**KDM3A Lysine-specific demethylase 3A in Gallus gallus**

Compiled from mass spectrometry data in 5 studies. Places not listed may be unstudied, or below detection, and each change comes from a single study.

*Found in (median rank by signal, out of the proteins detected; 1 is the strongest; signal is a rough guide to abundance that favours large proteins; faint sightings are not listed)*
* bursa of Fabricius (Gallus gallus with Reticuloendotheliosis virus); #1500 of 5600 (1 study)
* DT40 cells; #2600 of 5100 (2 studies, 2500 to 2600)
* midbrain; #3000 of 5800 (1 study)
* chondrogenic micromass culture; #3400 of 5900 (1 study)

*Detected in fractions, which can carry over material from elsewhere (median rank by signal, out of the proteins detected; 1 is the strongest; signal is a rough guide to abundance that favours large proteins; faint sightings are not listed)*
* DT40 cells, chromatin; #760 of 4200 (1 study)

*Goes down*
* day 6 vs day 1 of chondrogenic culture — chondrogenic micromass cultures from chicken embryonic limb bud chondroprogenitor cells — 1.7-fold (n=3)